== phosphoribosylglycinamide formyltransferase 1 (CHLRE_12g550700v5) in Chlamydomonas reinhardtii ==

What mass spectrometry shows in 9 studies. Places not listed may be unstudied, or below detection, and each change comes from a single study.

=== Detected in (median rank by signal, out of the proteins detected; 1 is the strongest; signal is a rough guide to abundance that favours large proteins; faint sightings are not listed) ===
  cultured cells | no. 2200 of 3500 (7 studies, 1200 to 4200)

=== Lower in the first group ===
  high light for 24 h vs normal light [Chlamydomonas reinhardtii cells grown photoautotrophically in TP medium (strains CC-124, CC-125 and CC-4375 IFT46::YFP)]: 2x (n=12)

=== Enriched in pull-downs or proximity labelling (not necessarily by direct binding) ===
  HA-tagged uS3 pull-down (chloramphenicol) vs wild-type untagged control pull-down [anti-HA pull-downs from Chlamydomonas reinhardtii cells]: quantified only in uS3 chloramphenicol (n=3)